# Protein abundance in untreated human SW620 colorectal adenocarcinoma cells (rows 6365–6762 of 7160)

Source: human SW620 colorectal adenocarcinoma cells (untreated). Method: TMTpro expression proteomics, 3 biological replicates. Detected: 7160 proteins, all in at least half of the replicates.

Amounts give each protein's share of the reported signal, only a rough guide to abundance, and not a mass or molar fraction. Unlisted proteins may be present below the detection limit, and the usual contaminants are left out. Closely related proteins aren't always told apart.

6365. LRIF1  1.2 ppm
6366. OCC1  1.2 ppm
6367. STX1A  1.2 ppm
6368. PAFAH2  1.2 ppm
6369. KCTD17  1.2 ppm
6370. ACTA1  1.2 ppm
6371. RIPK4  1.2 ppm
6372. CYHR1  1.2 ppm
6373. SHROOM3  1.2 ppm
6374. MED21  1.2 ppm
6375. URM1  1.2 ppm
6376. CCDC138  1.2 ppm
6377. USP1  1.2 ppm
6378. NFKBIB  1.2 ppm
6379. HJURP  1.2 ppm
6380. MAPK7  1.2 ppm
6381. FAM53B  1.2 ppm
6382. SPRYD7  1.2 ppm
6383. AP1AR  1.2 ppm
6384. POTEJ  1.2 ppm
6385. POFUT2  1.2 ppm
6386. UHRF2  1.2 ppm
6387. PAGR1  1.2 ppm
6388. NTHL1  1.2 ppm
6389. MFSD6  1.2 ppm
6390. MGAT1  1.2 ppm
6391. RCOR2  1.2 ppm
6392. POMGNT1  1.2 ppm
6393. PTPN18  1.2 ppm
6394. OLFML3  1.2 ppm
6395. SERPINB8  1.2 ppm
6396. TBC1D10A  1.2 ppm
6397. ZNF511  1.1 ppm
6398. MSANTD2  1.1 ppm
6399. SLC39A11  1.1 ppm
6400. MICAL2  1.1 ppm
6401. ITGA1  1.1 ppm
6402. MTMR9  1.1 ppm
6403. LIN37  1.1 ppm
6404. JAGN1  1.1 ppm
6405. PFKFB4  1.1 ppm
6406. BLTP3B  1.1 ppm
6407. BCL2L2  1.1 ppm
6408. DMXL1  1.1 ppm
6409. TAP2  1.1 ppm
6410. PIGO  1.1 ppm
6411. DNMT3A  1.1 ppm
6412. SLC11A2  1.1 ppm
6413. VCAM1  1.1 ppm
6414. ARL6  1.1 ppm
6415. PEX11B  1.1 ppm
6416. NMRAL1  1.1 ppm
6417. EDARADD  1.1 ppm
6418. MTIF3  1.1 ppm
6419. ARMC9  1.1 ppm
6420. C6orf47  1.1 ppm
6421. MRPL33  1.1 ppm
6422. EDEM3  1.1 ppm
6423. GM2A  1.1 ppm
6424. FAM83H  1.1 ppm
6425. NME4  1.1 ppm
6426. NFKBIE  1.1 ppm
6427. UBE2G2  1.1 ppm
6428. LCMT2  1.1 ppm
6429. RAB43  1.1 ppm
6430. ASF1B  1.1 ppm
6431. CFAP97  1.1 ppm
6432. ZDHHC18  1.1 ppm
6433. ASB9  1.1 ppm
6434. NRDE2  1.1 ppm
6435. IFT57  1.1 ppm
6436. SETMAR  1.1 ppm
6437. RFWD3  1.1 ppm
6438. KDM4A  1.1 ppm
6439. TMEM245  1.1 ppm
6440. RBM20  1.1 ppm
6441. FYTTD1  1.1 ppm
6442. MST1  1.1 ppm
6443. LYSMD1  1.1 ppm
6444. PPP1R9A  1.1 ppm
6445. ANK2  1.1 ppm
6446. PLD2  1.1 ppm
6447. KDM3A  1.1 ppm
6448. DOK7  1.1 ppm
6449. BLTP2  1.1 ppm
6450. BCL2L12  1 ppm
6451. ZNF24  1 ppm
6452. CACHD1  1 ppm
6453. DAB2  1 ppm
6454. NCAM1  1 ppm
6455. ATAT1  1 ppm
6456. COMP  1 ppm
6457. LIG4  1 ppm
6458. CEBPG  1 ppm
6459. MMACHC  1 ppm
6460. VGF  1 ppm
6461. CARD10  1 ppm
6462. PIAS1  1 ppm
6463. PGS1  1 ppm
6464. FBXO11  1 ppm
6465. SLC30A5  1 ppm
6466. STK11IP  1 ppm
6467. SLC22A3  1 ppm
6468. BMP7  1 ppm
6469. CINP  1 ppm
6470. TGFBR2  1 ppm
6471. ROBO2  1 ppm
6472. KIAA1549  1 ppm
6473. ZHX3  1 ppm
6474. FKBP14  1 ppm
6475. MFSD4B  1 ppm
6476. GTF2IRD1  1 ppm
6477. CD4  1 ppm
6478. ANKRD16  1 ppm
6479. DNAJB8  1 ppm
6480. IKBKB  1 ppm
6481. RNF168  1 ppm
6482. SLC9A1  1 ppm
6483. APC  0.99 ppm
6484. NF2  0.99 ppm
6485. FARP2  0.99 ppm
6486. ERCC4  0.98 ppm
6487. STEAP3  0.98 ppm
6488. ELAVL2  0.98 ppm
6489. HCFC2  0.98 ppm
6490. CDK17  0.98 ppm
6491. NDUFA1  0.98 ppm
6492. LTBR  0.98 ppm
6493. C6orf89  0.98 ppm
6494. EPHA4  0.97 ppm
6495. BNIP2  0.97 ppm
6496. ZNF549  0.97 ppm
6497. TASP1  0.97 ppm
6498. MIDEAS  0.97 ppm
6499. ARHGEF35  0.97 ppm
6500. RGS14  0.97 ppm
6501. RNF13  0.96 ppm
6502. DMXL2  0.95 ppm
6503. RBL1  0.95 ppm
6504. TCIRG1  0.95 ppm
6505. PAIP2B  0.95 ppm
6506. TBC1D8B  0.95 ppm
6507. LGR6  0.95 ppm
6508. TEAD4  0.95 ppm
6509. CTDNEP1  0.95 ppm
6510. PARP4  0.95 ppm
6511. ABRACL  0.95 ppm
6512. MED7  0.94 ppm
6513. RBM23  0.94 ppm
6514. CDKN2B  0.94 ppm
6515. HPS3  0.94 ppm
6516. ATP13A2  0.93 ppm
6517. LDLR  0.93 ppm
6518. ZNF444  0.93 ppm
6519. SNAP91  0.93 ppm
6520. POMK  0.93 ppm
6521. IFT22  0.92 ppm
6522. FOSL2  0.92 ppm
6523. DTWD1  0.92 ppm
6524. LMF2  0.92 ppm
6525. NR2C2  0.92 ppm
6526. RTTN  0.91 ppm
6527. GFOD2  0.91 ppm
6528. TSPAN4  0.91 ppm
6529. PLEKHA3  0.91 ppm
6530. PLXNA1  0.9 ppm
6531. CNEP1R1  0.9 ppm
6532. GKAP1  0.9 ppm
6533. SLC25A17  0.9 ppm
6534. FIG4  0.9 ppm
6535. EEF1AKMT2  0.9 ppm
6536. CDC25B  0.9 ppm
6537. AKR1C4  0.89 ppm
6538. TRIM36  0.89 ppm
6539. TEDC2  0.89 ppm
6540. MT1A  0.89 ppm
6541. FHDC1  0.89 ppm
6542. KLF12  0.89 ppm
6543. IGSF8  0.89 ppm
6544. PARP14  0.89 ppm
6545. BDH2  0.89 ppm
6546. TYK2  0.88 ppm
6547. DMBT1  0.88 ppm
6548. ERCC8  0.88 ppm
6549. TMEM68  0.88 ppm
6550. CYP27A1  0.88 ppm
6551. SV2A  0.88 ppm
6552. PRPH  0.87 ppm
6553. TUBGCP5  0.87 ppm
6554. DHX35  0.87 ppm
6555. ZNF8  0.87 ppm
6556. TPGS1  0.87 ppm
6557. TDG  0.86 ppm
6558. H2BC3  0.86 ppm
6559. UBN2  0.86 ppm
6560. USP54  0.86 ppm
6561. GNAO1  0.86 ppm
6562. UBE2J2  0.86 ppm
6563. RLIM  0.86 ppm
6564. SH3RF1  0.86 ppm
6565. IFITM3  0.86 ppm
6566. ZNF740  0.86 ppm
6567. TASOR2  0.86 ppm
6568. SEC22A  0.86 ppm
6569. UBOX5  0.85 ppm
6570. RALGAPA1  0.85 ppm
6571. MOSPD1  0.85 ppm
6572. PPP1R3D  0.85 ppm
6573. MED26  0.85 ppm
6574. AP4E1  0.85 ppm
6575. NUBPL  0.85 ppm
6576. RASAL1  0.84 ppm
6577. NUDT16L1  0.84 ppm
6578. METTL9  0.84 ppm
6579. INO80  0.84 ppm
6580. TBC1D7  0.84 ppm
6581. KCTD2  0.83 ppm
6582. B4GALT1  0.83 ppm
6583. TBC1D14  0.83 ppm
6584. SIRT7  0.83 ppm
6585. AMPD3  0.83 ppm
6586. RNF4  0.83 ppm
6587. ZSCAN16  0.82 ppm
6588. PHAF1  0.82 ppm
6589. MYC  0.82 ppm
6590. TTC21B  0.82 ppm
6591. SLC12A9  0.82 ppm
6592. NUDT14  0.81 ppm
6593. WDR54  0.81 ppm
6594. SAV1  0.81 ppm
6595. PPP1R12B  0.81 ppm
6596. FPGT  0.81 ppm
6597. LYZ  0.8 ppm
6598. AMIGO2  0.8 ppm
6599. UMAD1  0.8 ppm
6600. SULT1A1  0.8 ppm
6601. ARHGAP23  0.8 ppm
6602. ITPRIP  0.8 ppm
6603. RNASEH1  0.8 ppm
6604. ZBTB14  0.8 ppm
6605. LAMB3  0.79 ppm
6606. NXT2  0.79 ppm
6607. FBXL6  0.79 ppm
6608. FGF3  0.79 ppm
6609. INPP4A  0.79 ppm
6610. RAD54B  0.79 ppm
6611. TIMM17A  0.78 ppm
6612. DERL2  0.78 ppm
6613. ZNF286A  0.78 ppm
6614. TGFB1  0.78 ppm
6615. TAF5  0.78 ppm
6616. FANCA  0.78 ppm
6617. PCDHGC3  0.77 ppm
6618. VPS54  0.77 ppm
6619. KDM4B  0.77 ppm
6620. BRMS1L  0.77 ppm
6621. RFLNB  0.77 ppm
6622. RNF31  0.76 ppm
6623. BACH1  0.76 ppm
6624. MAPDA  0.76 ppm
6625. EIF2AK1  0.76 ppm
6626. ANGEL2  0.76 ppm
6627. KIF2B  0.76 ppm
6628. SLC44A1  0.76 ppm
6629. ADSS1  0.76 ppm
6630. SCEL  0.75 ppm
6631. STOM  0.75 ppm
6632. AKTIP  0.75 ppm
6633. MELTF  0.75 ppm
6634. ATG2A  0.75 ppm
6635. ZNF512B  0.75 ppm
6636. MBD1  0.75 ppm
6637. CCND1  0.75 ppm
6638. GALNT5  0.75 ppm
6639. TCF7  0.75 ppm
6640. TCTN3  0.74 ppm
6641. SP9  0.74 ppm
6642. UBE2W  0.74 ppm
6643. RPL22L1  0.74 ppm
6644. WDR37  0.74 ppm
6645. RMI1  0.74 ppm
6646. PLPP3  0.74 ppm
6647. UNC93B1  0.73 ppm
6648. COA8  0.73 ppm
6649. PLXND1  0.73 ppm
6650. SKA2  0.73 ppm
6651. TNFRSF10B  0.73 ppm
6652. PRR36  0.73 ppm
6653. RAB3D  0.73 ppm
6654. MLX  0.73 ppm
6655. ABCB8  0.73 ppm
6656. SCAND1  0.73 ppm
6657. DOK4  0.72 ppm
6658. B9D1  0.72 ppm
6659. YPEL5  0.72 ppm
6660. C4orf54  0.72 ppm
6661. STING1  0.72 ppm
6662. ZMYM1  0.72 ppm
6663. MIGA2  0.71 ppm
6664. YIPF5  0.71 ppm
6665. MTO1  0.71 ppm
6666. UBE2Q2  0.71 ppm
6667. POLB  0.71 ppm
6668. PHKA1  0.71 ppm
6669. PLXNB1  0.7 ppm
6670. SLC31A1  0.7 ppm
6671. ZNF691  0.7 ppm
6672. LAT  0.7 ppm
6673. EAF1  0.7 ppm
6674. PIGG  0.7 ppm
6675. NACC2  0.7 ppm
6676. R3HDM2  0.69 ppm
6677. BAK1  0.69 ppm
6678. DUS4L  0.69 ppm
6679. CYB5R2  0.69 ppm
6680. LACTB  0.69 ppm
6681. PLEKHB2  0.69 ppm
6682. ID1  0.69 ppm
6683. CDC42EP3  0.69 ppm
6684. HAUS7  0.68 ppm
6685. BTRC  0.68 ppm
6686. PACRGL  0.68 ppm
6687. CMTM3  0.68 ppm
6688. TRAPPC2  0.68 ppm
6689. CNNM4  0.68 ppm
6690. AP3M2  0.68 ppm
6691. MTNAP1  0.68 ppm
6692. TDRD7  0.68 ppm
6693. RAD17  0.67 ppm
6694. DOP1B  0.67 ppm
6695. RNF128  0.67 ppm
6696. RHBDD3  0.67 ppm
6697. RILPL1  0.67 ppm
6698. CEP44  0.67 ppm
6699. MLLT10  0.66 ppm
6700. NCOA1  0.66 ppm
6701. WDR53  0.66 ppm
6702. PRKCZ  0.66 ppm
6703. DVL1  0.66 ppm
6704. RAB3IL1  0.66 ppm
6705. DENND11  0.65 ppm
6706. ARHGAP29  0.65 ppm
6707. ABL2  0.65 ppm
6708. ZC3H11B  0.65 ppm
6709. TEX30  0.65 ppm
6710. NIN  0.65 ppm
6711. ZNF410  0.64 ppm
6712. COL7A1  0.64 ppm
6713. TAF1  0.64 ppm
6714. TFCP2L1  0.64 ppm
6715. CEPT1  0.64 ppm
6716. CYBC1  0.64 ppm
6717. LAMC2  0.64 ppm
6718. LYSMD2  0.63 ppm
6719. CIR1  0.63 ppm
6720. TEPSIN  0.63 ppm
6721. EXOG  0.63 ppm
6722. CHMP6  0.63 ppm
6723. PTGR3  0.63 ppm
6724. UGT8  0.62 ppm
6725. SDCBP2  0.62 ppm
6726. DOT1L  0.62 ppm
6727. PXMP2  0.62 ppm
6728. ANAPC13  0.62 ppm
6729. SMIM20  0.61 ppm
6730. MARCHF6  0.61 ppm
6731. TSPAN14  0.61 ppm
6732. ARV1  0.61 ppm
6733. NAA16  0.61 ppm
6734. WASH6P  0.61 ppm
6735. DNASE1L1  0.61 ppm
6736. UBL3  0.61 ppm
6737. PIK3C2B  0.6 ppm
6738. IQGAP2  0.6 ppm
6739. SCN5A  0.6 ppm
6740. SUMO4  0.6 ppm
6741. SNAP47  0.6 ppm
6742. SLC9A7  0.6 ppm
6743. CLSTN2  0.6 ppm
6744. NAT14  0.6 ppm
6745. TMEM126B  0.6 ppm
6746. USH1C  0.6 ppm
6747. ARHGEF3  0.6 ppm
6748. CLSTN1  0.59 ppm
6749. CDIPT  0.59 ppm
6750. ABCC2  0.59 ppm
6751. MCC  0.59 ppm
6752. KIF18B  0.59 ppm
6753. RASAL2  0.59 ppm
6754. CACNA2D1  0.59 ppm
6755. ERO1B  0.59 ppm
6756. TRAPPC6A  0.59 ppm
6757. AP4B1  0.58 ppm
6758. GSTCD  0.58 ppm
6759. MAP4K3  0.57 ppm
6760. U2AF1L4  0.57 ppm
6761. IFT140  0.57 ppm
6762. KANSL3  0.57 ppm